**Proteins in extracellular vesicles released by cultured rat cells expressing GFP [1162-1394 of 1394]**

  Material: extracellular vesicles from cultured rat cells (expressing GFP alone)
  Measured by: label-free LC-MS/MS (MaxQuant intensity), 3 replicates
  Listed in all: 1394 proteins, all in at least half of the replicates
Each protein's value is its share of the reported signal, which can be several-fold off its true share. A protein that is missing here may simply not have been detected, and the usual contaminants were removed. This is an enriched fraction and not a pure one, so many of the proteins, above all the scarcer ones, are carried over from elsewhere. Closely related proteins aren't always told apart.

| gene name | name | share (ppm) | known location |
| --- | --- | --- | --- |
| Afdn | Afadin | 22 | cell junction and adherens junction |
| Acadvl | Very long-chain specific acyl-CoA dehydrogenase, mitochondrial | 22 | mitochondrion |
| Rab8b | Ras-related protein Rab-8B | 22 | cell membrane and cytoplasmic vesicle |
| Snf8 | Vacuolar-sorting protein SNF8 | 22 | cytoplasm and endosome membrane |
| Cyb5a | Cytochrome b5 | 22 | endoplasmic reticulum and microsome membrane |
| Atg3 | Ubiquitin-like-conjugating enzyme ATG3 | 22 | cytoplasm |
| Rps21 | Small ribosomal subunit protein eS21 | 22 | cytoplasm and cytosol |
| Txndc12 | Thioredoxin domain-containing protein 12 | 22 | endoplasmic reticulum |
| Ednrb | Endothelin receptor type B | 22 | cell membrane |
| Pycr3 | Pyrroline-5-carboxylate reductase 3 | 22 | cytoplasm |
| Arhgef7 | Rho guanine nucleotide exchange factor 7 | 22 | cell junction and focal adhesion |
| Picalm | Phosphatidylinositol-binding clathrin assembly protein | 22 | cell membrane and membrane |
| Gphn | Gephyrin | 22 | postsynaptic cell membrane and cell membrane |
| Tspan13 | Tetraspanin-13 | 21 | membrane |
| Dld | Dihydrolipoyl dehydrogenase, mitochondrial | 21 | mitochondrion and nucleus |
| Lamtor1 | Ragulator complex protein LAMTOR1 | 21 | lysosome and late endosome membrane |
| Nae1 | NEDD8-activating enzyme E1 regulatory subunit | 21 | cell membrane |
| Nmral1 | NmrA-like family domain-containing protein 1 | 21 | cytoplasm and perinuclear region |
| Eif3j | Eukaryotic translation initiation factor 3 subunit J | 21 | cytoplasm |
| Tmod2 | Tropomodulin-2 | 21 | cytoplasm and cytoskeleton |
| Ier3ip1 | Immediate early response 3-interacting protein 1 | 21 | endoplasmic reticulum |
| Alpl | Alkaline phosphatase, tissue-nonspecific isozyme | 21 | cell membrane and extracellular vesicle membrane |
| Rab4a | Ras-related protein Rab-4A | 21 | membrane and cytoplasm |
| Slc16a1 | Monocarboxylate transporter 1 | 21 | cell membrane and basolateral cell membrane |
| Ube2i | SUMO-conjugating enzyme UBC9 | 21 | nucleus and cytoplasm |
| Apmap | Adipocyte plasma membrane-associated protein | 21 | membrane |
| Acsbg1 | Long-chain-fatty-acid--CoA ligase ACSBG1 | 21 | cytoplasm and cytoplasmic vesicle |
| Acads | Short-chain specific acyl-CoA dehydrogenase, mitochondrial | 20 | mitochondrion |
| Thoc6 | THO complex subunit 6 homolog | 20 | nucleus |
| Me1 | NADP-dependent malic enzyme | 20 | cytoplasm |
| Sh3gl2 | Endophilin-A1 | 20 | cytoplasm and membrane |
| Rbp1 | Retinol-binding protein 1 | 20 | cytoplasm and lipid droplet |
| Prkag1 | 5'-AMP-activated protein kinase subunit gamma-1 | 20 |  |
| Mpped2 | Metallophosphoesterase MPPED2 | 20 |  |
| Kifbp | KIF-binding protein | 20 | cytoplasm and cytoskeleton |
| Sparc | SPARC | 20 | secreted and extracellular space |
| Gipc1 | PDZ domain-containing protein GIPC1 | 20 | cytoplasm and membrane |
| Nid1 | Nidogen-1 | 19 | secreted and extracellular space |
| Rab31 | Ras-related protein Rab-31 | 19 | early endosome and Golgi |
| Vapa | Vesicle-associated membrane protein-associated protein A | 19 | endoplasmic reticulum and cell membrane |
| Msi1 | RNA-binding protein Musashi homolog 1 | 19 | cytoplasm and nucleus |
| Atp2b2 | Plasma membrane calcium-transporting ATPase 2 | 19 | cell membrane and synapse |
| Ppt1 | Palmitoyl-protein thioesterase 1 | 19 | lysosome and secreted |
| Wdr5 | WD repeat-containing protein 5 | 19 | nucleus |
| Comt | Catechol O-methyltransferase | 19 | cytoplasm and cell membrane |
| Cirbp | Cold-inducible RNA-binding protein | 19 | nucleus and nucleoplasm |
| Gsr | Glutathione reductase | 19 | mitochondrion and cytoplasm |
| Angptl4 | Angiopoietin-related protein 4 | 19 | secreted and extracellular space |
| Kif15 | Kinesin-like protein KIF15 | 19 | cytoplasm and cytoskeleton |
| Igfbp5 | Insulin-like growth factor-binding protein 5 | 19 | secreted and cytoplasm |
| Ncln | BOS complex subunit NCLN | 19 | endoplasmic reticulum |
| Gstz1 | Maleylacetoacetate isomerase | 19 | cytoplasm |
| Exoc7 | Exocyst complex component 7 | 19 | cytoplasm and cytosol |
| Hexa | Beta-hexosaminidase subunit alpha | 18 | lysosome |
| Pdlim5 | PDZ and LIM domain protein 5 | 18 | postsynaptic density and presynapse |
| Lrfn4 | Leucine-rich repeat and fibronectin type-III domain-containing protein 4 | 18 | membrane |
| Tmem106b | Transmembrane protein 106B | 18 | late endosome membrane and lysosome |
| Acadm | Medium-chain specific acyl-CoA dehydrogenase, mitochondrial | 18 | mitochondrion |
| Dek | Protein DEK | 18 | nucleus |
| Timm13 | Mitochondrial import inner membrane translocase subunit Tim13 | 18 | mitochondrion |
| Clasp2 | CLIP-associating protein 2 | 18 | cytoplasm and cytoskeleton |
| Amph | Amphiphysin | 18 | cytoplasmic vesicle and secretory vesicle |
| Efemp1 | EGF-containing fibulin-like extracellular matrix protein 1 | 18 | secreted and extracellular space |
| H1-1 | Histone H1.1 | 17 | nucleus and chromosome |
| Rbmx/Rbmxrtl/Rbmxl1 | RNA-binding motif protein, X chromosome | 17 | nucleus |
| Asah1 | Acid ceramidase | 17 | lysosome and secreted |
| Cadps | Calcium-dependent secretion activator 1 | 17 | synapse and cytoplasmic vesicle |
| Shoc2 | Leucine-rich repeat protein SHOC-2 | 17 | cytoplasm and nucleus |
| Pak1 | Serine/threonine-protein kinase PAK 1 | 17 | cytoplasm and cell junction |
| Acaa1a/Acaa1b | 3-ketoacyl-CoA thiolase A, peroxisomal | 17 | peroxisome |
| Magoh | Protein mago nashi homolog | 17 | nucleus and cytoplasm |
| Abat | 4-aminobutyrate aminotransferase, mitochondrial | 17 | mitochondrion |
| Purb | Transcriptional regulator protein Pur-beta | 17 | nucleus |
| Atl1 | Atlastin-1 | 17 | endoplasmic reticulum and Golgi |
| Yif1b | Protein YIF1B | 17 | endoplasmic reticulum and Golgi |
| Prpf6 | Pre-mRNA-processing factor 6 | 17 | nucleus and nucleoplasm |
| Pcmt1 | Protein-L-isoaspartate(D-aspartate) O-methyltransferase | 16 | cytoplasm and cytosol |
| Glyr1 | Cytokine-like nuclear factor N-PAC | 16 | nucleus and chromosome |
| Vkorc1l1 | Vitamin K epoxide reductase complex subunit 1-like protein 1 | 16 | endoplasmic reticulum |
| Sec61a1 | Protein transport protein Sec61 subunit alpha isoform 1 | 16 | endoplasmic reticulum |
| Slc8a1 | Sodium/calcium exchanger 1 | 16 | cell membrane and cell projection |
| Golga7 | Golgin subfamily A member 7 | 16 | Golgi |
| Map1a | Microtubule-associated protein 1A | 16 | cytoplasm and cytoskeleton |
| Atg4b | Cysteine protease ATG4B | 16 | cytoplasm and cytosol |
| Dchs1 | Protocadherin-16 | 16 | cell membrane |
| Actn1 | Alpha-actinin-1 | 16 | cytoplasm and cytoskeleton |
| Trim2 | Tripartite motif-containing protein 2 | 16 |  |
| Ak3 | GTP:AMP phosphotransferase AK3, mitochondrial | 15 | mitochondrion |
| Fads2 | Acyl-CoA 6-desaturase | 15 | endoplasmic reticulum and microsome membrane |
| Casp3 | Caspase-3 | 15 | cytoplasm |
| Dhcr7 | 7-dehydrocholesterol reductase | 15 | endoplasmic reticulum |
| Osgep | tRNA N6-adenosine threonylcarbamoyltransferase | 15 | cytoplasm and nucleus |
| Rraga/RragB | Ras-related GTP-binding protein A | 15 | cytoplasm and nucleus |
| Lasp1 | LIM and SH3 domain protein 1 | 15 | cytoplasm and cell cortex |
| Cyb5r3 | NADH-cytochrome b5 reductase 3 | 15 | endoplasmic reticulum and mitochondrion |
| Tomm34 | Mitochondrial import receptor subunit TOM34 | 15 | cytoplasm and mitochondrion |
| Dpyd | Dihydropyrimidine dehydrogenase [NADP(+)] | 15 | cytoplasm |
| Srgap2 | SLIT-ROBO Rho GTPase-activating protein 2 | 15 | cell membrane and cell projection |
| Blvra | Biliverdin reductase A | 15 | cytoplasm and cytosol |
| Usp15 | Ubiquitin carboxyl-terminal hydrolase 15 | 15 | cytoplasm and nucleus |
| Slc25a3 | Solute carrier family 25 member 3 | 15 | mitochondrion |
| Rps15 | Small ribosomal subunit protein uS19 | 15 | cytoplasm |
| Sec22b | Vesicle-trafficking protein SEC22b | 15 | endoplasmic reticulum and Golgi |
| Hpd | 4-hydroxyphenylpyruvate dioxygenase | 15 | cytoplasm and endoplasmic reticulum |
| Pip4k2c | Phosphatidylinositol 5-phosphate 4-kinase type-2 gamma | 14 | endoplasmic reticulum and cytoplasm |
| Exoc5 | Exocyst complex component 5 | 14 | cytoplasm and midbody |
| Ccdc22 | Coiled-coil domain-containing protein 22 | 14 | endosome and cytoplasm |
| Serpini1 | Neuroserpin | 14 | secreted and cytoplasmic vesicle |
| C1qbp | Complement component 1 Q subcomponent-binding protein, mitochondrial | 14 | mitochondrion and nucleus |
| Gnb5 | Guanine nucleotide-binding protein subunit beta-5 | 14 | membrane |
| Commd3 | COMM domain-containing protein 3 | 14 | cytoplasm and nucleus |
| Eif2b2 | Translation initiation factor eIF2B subunit beta | 14 | cytoplasm and cytosol |
| Khdrbs3 | KH domain-containing, RNA-binding, signal transduction-associated protein 3 | 14 | nucleus |
| Gss | Glutathione synthetase | 14 |  |
| Neto2 | Neuropilin and tolloid-like protein 2 | 14 | membrane |
| Pgrmc2 | Membrane-associated progesterone receptor component 2 | 14 | membrane and nucleus |
| Timp2 | Metalloproteinase inhibitor 2 | 13 | secreted |
| Itsn1 | Intersectin-1 | 13 | endomembrane system and synapse |
| Ncbp1 | Nuclear cap-binding protein subunit 1 | 13 | nucleus and cytoplasm |
| Gtpbp1 | GTP-binding protein 1 | 13 | cytoplasm |
| Cdc42bpb | Serine/threonine-protein kinase MRCK beta | 13 | cytoplasm and cell membrane |
| Fat3 | Protocadherin Fat 3 | 13 | membrane |
| Isyna1 | Inositol-3-phosphate synthase 1 | 13 | cytoplasm |
| Selenof | Selenoprotein F | 13 | endoplasmic reticulum |
| Rab3c | Ras-related protein Rab-3C | 13 | cell membrane |
| Suclg1 | Succinate--CoA ligase [ADP/GDP-forming] subunit alpha, mitochondrial | 13 | mitochondrion |
| Ppfia3 | Liprin-alpha-3 | 13 | cytoplasm and cytoplasmic vesicle |
| Ppp2r2d | Serine/threonine-protein phosphatase 2A 55 kDa regulatory subunit B delta isoform | 13 | cytoplasm |
| Lcmt1 | Leucine carboxyl methyltransferase 1 | 12 |  |
| Faim | Fas apoptotic inhibitory molecule 1 | 12 | cytoplasm |
| Pdap1 | 28 kDa heat- and acid-stable phosphoprotein | 12 |  |
| Ndufa10 | NADH dehydrogenase [ubiquinone] 1 alpha subcomplex subunit 10, mitochondrial | 12 | mitochondrion |
| Rae1 | mRNA export factor | 12 | cytoplasm and nucleus |
| Lrpprc | Leucine-rich PPR motif-containing protein, mitochondrial | 12 | mitochondrion and nucleus |
| Trappc2l | Trafficking protein particle complex subunit 2-like protein | 12 | cytoplasm and perinuclear region |
| Minpp1 | Multiple inositol polyphosphate phosphatase 1 | 12 | endoplasmic reticulum and secreted |
| Fxyd6 | FXYD domain-containing ion transport regulator 6 | 12 | cell membrane |
| Atox1 | Copper transport protein ATOX1 | 12 |  |
| Tor1a | Torsin-1A | 11 | endoplasmic reticulum and nucleus |
| Ech1 | Delta(3,5)-Delta(2,4)-dienoyl-CoA isomerase, mitochondrial | 11 | mitochondrion and peroxisome |
| Coro7 | Coronin-7 | 11 | Golgi and cytoplasmic vesicle |
| Bace1 | Beta-secretase 1 | 11 | cell membrane and Golgi |
| Ptprn2 | Receptor-type tyrosine-protein phosphatase N2 | 11 | cytoplasmic vesicle and secretory vesicle membrane |
| Pgp | Glycerol-3-phosphate phosphatase | 11 |  |
| Atp6v1c1 | V-type proton ATPase subunit C 1 | 11 | cytoplasmic vesicle and secretory vesicle |
| Rabggta | Geranylgeranyl transferase type-2 subunit alpha | 11 |  |
| Taok3 | Serine/threonine-protein kinase TAO3 | 11 | cytoplasm and cell membrane |
| Mre11 | Double-strand break repair protein MRE11 | 11 | nucleus and chromosome |
| Acsl3 | Fatty acid CoA ligase Acsl3 | 11 | mitochondrion and peroxisome |
| Pfkfb2 | 6-phosphofructo-2-kinase/fructose-2,6-bisphosphatase 2 | 10 |  |
| Eif2b1 | Translation initiation factor eIF2B subunit alpha | 10 | cytoplasm and cytosol |
| Exoc3 | Exocyst complex component 3 | 10 | cytoplasm and perinuclear region |
| Atp5pd | ATP synthase peripheral stalk subunit d, mitochondrial | 10 | mitochondrion |
| Naga | Alpha-N-acetylgalactosaminidase | 10 | lysosome |
| Acsl4 | Long-chain-fatty-acid--CoA ligase 4 | 10 | mitochondrion and peroxisome |
| Ttc9c | Tetratricopeptide repeat protein 9C | 10 |  |
| Stoml2 | Stomatin-like protein 2, mitochondrial | 10 | cell membrane and mitochondrion |
| Ppp3r1 | Calcineurin subunit B type 1 | 10 | cytoplasm and cytosol |
| Ampd2 | AMP deaminase 2 | 10 |  |
| Sptbn2 | Spectrin beta chain, non-erythrocytic 2 | 10 | cytoplasm and cytoskeleton |
| Tiprl | TIP41-like protein | 10 | cytoplasm |
| Ptp4a2/Ptp4a1 | Protein tyrosine phosphatase type IVA 2 | 10 | cell membrane and early endosome |
| Gstm5 | Glutathione S-transferase Mu 5 | 9.9 | cytoplasm |
| Kif21b | Kinesin-like protein KIF21B | 9.7 | cytoplasm and cytoskeleton |
| Dync1i1 | Cytoplasmic dynein 1 intermediate chain 1 | 9.7 | cytoplasm and chromosome |
| Flrt3 | Leucine-rich repeat transmembrane protein FLRT3 | 9.6 | cell membrane and presynaptic cell membrane |
| Stk24 | Serine/threonine-protein kinase 24 | 9.6 | cytoplasm and nucleus |
| Sarm1 | NAD(+) hydrolase SARM1 | 9.5 | cytoplasm and cell projection |
| Gk | Glycerol kinase | 9.4 | mitochondrion and nucleus |
| Mtr | Methionine synthase | 9.3 | cytoplasm |
| Mat2b | Methionine adenosyltransferase 2 subunit beta | 9.2 |  |
| Glrx | Glutaredoxin-1 | 9.2 | cytoplasm |
| Nisch | Nischarin | 9.1 | cell membrane and cytoplasm |
| Pdcd4 | Programmed cell death protein 4 | 9 | nucleus and cytoplasm |
| Prrc1 | Protein PRRC1 | 8.8 | Golgi and cytoplasm |
| Sod2 | Superoxide dismutase [Mn], mitochondrial | 8.4 | mitochondrion |
| Syngap1/Dab2ip | Ras/Rap GTPase-activating protein SynGAP | 8.4 | membrane and synapse |
| Abr | Active breakpoint cluster region-related protein | 8.3 | cell projection and dendritic spine |
| Fubp1 | Far upstream element-binding protein 1 | 8.3 | nucleus |
| Pcsk5 | Proprotein convertase subtilisin/kexin type 5 | 8.2 | secreted and endomembrane system |
| Ap3m2 | AP-3 complex subunit mu-2 | 8.2 | Golgi and cytoplasmic vesicle membrane |
| Epn3 | Epsin-3 | 8.2 | cytoplasm and cell cortex |
| Pitpnb | Phosphatidylinositol transfer protein beta isoform | 8.2 | Golgi and endoplasmic reticulum |
| Dhx30 | ATP-dependent RNA helicase DHX30 | 8.1 | cytoplasm and mitochondrion |
| Cadm1 | Cell adhesion molecule 1 | 8 | cell membrane and synapse |
| Gstt2 | Glutathione S-transferase theta-2 | 8 | cytoplasm and cytosol |
| Cdc37 | Hsp90 co-chaperone Cdc37 | 7.9 | cytoplasm |
| Arrb1 | Beta-arrestin-1 | 7.9 | cytoplasm and nucleus |
| Atp6v1f | V-type proton ATPase subunit F | 7.8 | cytoplasmic vesicle and secretory vesicle |
| Inpp4a | Inositol polyphosphate-4-phosphatase type I A | 7.8 | early endosome membrane and recycling endosome membrane |
| Nefl | Neurofilament light polypeptide | 7.7 | cell projection and axon |
| Srsf5 | Serine/arginine-rich splicing factor 5 | 7.6 | nucleus |
| Plat | Tissue-type plasminogen activator | 7.3 | secreted and extracellular space |
| Spr | Sepiapterin reductase | 7.1 | cytoplasm |
| Nf1 | Neurofibromin | 6.9 | nucleus and nucleolus |
| Pdhb | Pyruvate dehydrogenase E1 component subunit beta, mitochondrial | 6.9 | mitochondrion |
| Vps35l | VPS35 endosomal protein-sorting factor-like | 6.9 | membrane and endosome |
| Trim3 | Tripartite motif-containing protein 3 | 6.9 | cytoplasm and early endosome |
| Chp1 | Calcineurin B homologous protein 1 | 6.8 | nucleus and cytoplasm |
| Ndufv2 | NADH dehydrogenase [ubiquinone] flavoprotein 2, mitochondrial | 6.7 | mitochondrion |
| Syn2 | Synapsin-2 | 6.7 | synapse |
| Dyrk1a | Dual specificity tyrosine-phosphorylation-regulated kinase 1A | 6.6 | nucleus |
| Ptk2 | Focal adhesion kinase 1 | 6.6 | cell junction and focal adhesion |
| Cox4i1 | Cytochrome c oxidase subunit 4 isoform 1, mitochondrial | 6.6 | mitochondrion |
| Nqo1 | NAD(P)H dehydrogenase [quinone] 1 | 6.6 | cytoplasm and cytosol |
| Exoc8 | Exocyst complex component 8 | 6.5 | cytoplasm and perinuclear region |
| Pfkp | ATP-dependent 6-phosphofructokinase, platelet type | 6.5 | cytoplasm |
| Slc25a11 | Mitochondrial 2-oxoglutarate/malate carrier protein | 6.4 | mitochondrion |
| Vps33a | Vacuolar protein sorting-associated protein 33A | 6.4 | cytoplasmic vesicle and late endosome membrane |
| Ciapin1 | Anamorsin | 6.3 | cytoplasm and nucleus |
| Chst11 | Carbohydrate sulfotransferase 11 | 6.3 | Golgi |
| Gda | Guanine deaminase | 6.2 |  |
| Fahd2a | Oxaloacetate tautomerase Fahd2a, mitochondrial | 6.1 | mitochondrion |
| Calcoco1 | Calcium-binding and coiled-coil domain-containing protein 1 | 6 | cytoplasm and nucleus |
| Exoc2 | Exocyst complex component 2 | 5.9 | midbody and midbody ring |
| Prxl2b | Prostamide/prostaglandin F synthase | 5.9 | cytoplasm and cytosol |
| Pycr2 | Pyrroline-5-carboxylate reductase 2 | 5.9 | cytoplasm and mitochondrion |
| Ago2 | Protein argonaute-2 | 5.8 | cytoplasm and p-body |
| Nudt2 | Bis(5'-nucleosyl)-tetraphosphatase [asymmetrical] | 5.7 |  |
| Trap1 | Heat shock protein 75 kDa, mitochondrial | 5.3 | mitochondrion |
| Acaa2 | 3-ketoacyl-CoA thiolase, mitochondrial | 5.2 | mitochondrion |
| Ric8a | Chaperone Ric-8A | 5 | cytoplasm and cell cortex |
| Rabep1 | Rab GTPase-binding effector protein 1 | 4.9 | cytoplasm and early endosome |
| Tomm70 | Mitochondrial import receptor subunit TOM70 | 4.9 | mitochondrion |
| Smad5/Smad3/Smad9/… | Mothers against decapentaplegic homolog 5 | 4.8 | cytoplasm and nucleus |
| Dmgdh | Dimethylglycine dehydrogenase, mitochondrial | 4.7 | mitochondrion |
| Sord | Sorbitol dehydrogenase | 4.6 | mitochondrion and cell projection |
| Pex5 | Peroxisomal targeting signal 1 receptor | 4.6 | cytoplasm and cytosol |
| Pdpk1 | 3-phosphoinositide-dependent protein kinase 1 | 4.5 | cytoplasm and nucleus |
| Dbnl | Drebrin-like protein | 4.4 | cytoplasm and cytoskeleton |
| Sirt5 | NAD-dependent protein deacylase sirtuin-5, mitochondrial | 4.2 | mitochondrion and cytoplasm |
| Plscr3 | Phospholipid scramblase 3 | 4 | mitochondrion and nucleus |
| Vgf | Neurosecretory protein VGF | 3.8 | secreted and cytoplasmic vesicle |